Pdcd1, Programmed cell death protein 1, Mus musculus

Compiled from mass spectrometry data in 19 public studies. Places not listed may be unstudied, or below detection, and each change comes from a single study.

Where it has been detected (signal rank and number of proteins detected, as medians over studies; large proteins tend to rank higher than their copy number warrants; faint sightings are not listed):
activated CD4+ T cells | rank 2300 of 4600 (2 studies, 2300 to 2400)
CD8+ T cells | rank 3200 of 6800 (5 studies, 2600 to 4500)
cytotoxic T cells | rank 4100 of 6100 (2 studies, 3700 to 4400)
hippocampus | rank 4500 of 6800 (1 study)
Th2 cells | rank 4700 of 7200 (1 study)
T cells | rank 5000 of 7400 (1 study)

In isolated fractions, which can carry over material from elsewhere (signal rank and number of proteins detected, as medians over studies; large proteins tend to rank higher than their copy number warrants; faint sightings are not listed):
induced regulatory T cells, cell surface | rank 690 of 2400 (1 study)

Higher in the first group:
activated vs naive — primary B cells from mouse lymph nodes — quantified only in Activated control (n=3)
anti-IgM (40 h) vs naive — B cells purified from lymph nodes of adult C57BL/6 mice — quantified only in IgM (n=3)
anti-IgM + anti-CD40 (40 h) vs naive — B cells purified from lymph nodes of adult C57BL/6 mice — quantified only in IgM + CD40 (n=3)
anti-IgM + anti-CD40 + IL-4 (40 h) vs naive — B cells purified from lymph nodes of adult C57BL/6 mice — quantified only in IgM + CD40 + IL-4 (n=3)
anti-IgM + IL-4 (40 h) vs naive — B cells purified from lymph nodes of adult C57BL/6 mice — quantified only in IgM + IL-4 (n=3)
CD3/CD28 activation for 24 h vs non-stimulated, empty vector — primary CD4+ T cells from mice transduced with an empty vector — 3.4x (n=4)
CD3/CD28 activation for 48 h vs non-stimulated, empty vector — primary CD4+ T cells from mice transduced with an empty vector — 4.6x (n=4)
CD3/CD28 stimulation for 48 h vs not stimulated, Foxk1 knockout — CD8+ T cells from wild-type mice — 6.1x (n=4)
4.5 h anti-CD3 restimulation vs IL-2 only, wild type — in vitro activated cytotoxic T lymphocytes from mouse, maintained in IL-2 — 6.4x (n=4)
4.5 h anti-CD3 restimulation vs IL-2 only, Usp30 knockout — in vitro activated cytotoxic T lymphocytes from mouse, maintained in IL-2 — 4.5x (n=4)
anti-CD3 restimulation (4.5 h) vs IL-2 maintained unstimulated, both untreated — mouse cytotoxic T lymphocytes (CD8+ effector T cells) expanded in culture — 1.6x (n=4)

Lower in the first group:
MYCi361 vs untreated, both activated — primary B cells from mouse lymph nodes — 6.5x (n=3)
TLR9 ligand added vs none, in wild-type B cells stimulated with anti-IgM and anti-CD40 — splenic CD23+ B cells from mice, purified and stimulated in vitro — 1.7x (n=4)
TLR9 ligand added vs none, in Rock1 knockout B cells stimulated with anti-IgM and anti-CD40 — splenic CD23+ B cells from mice, purified and stimulated in vitro — 1.7x (n=4)
late G1 (high phospho-Rb) vs G0/early G1 (low phospho-Rb) — activated OT-1 CD8 T cells expanded in culture from mouse lymph nodes, fixed and sorted by cell cycle phase — 1.8x (n=3)
cycloheximide vs none, during 4.5 h anti-CD3 restimulation, wild type — in vitro activated cytotoxic T lymphocytes from mouse, maintained in IL-2 — 6.9x (n=4)
cycloheximide vs none, during 4.5 h anti-CD3 restimulation, Usp30 knockout — in vitro activated cytotoxic T lymphocytes from mouse, maintained in IL-2 — 4.7x (n=4)
Slc6a6 (TauT) knockout vs wild type — Lin-negative leukemia stem cells sorted from spleens of leukemic mice — 13x (n=5)

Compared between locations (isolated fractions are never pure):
exosomes vs parental cell lysate — Mus musculus T-cell blasts — 12x higher (n=3)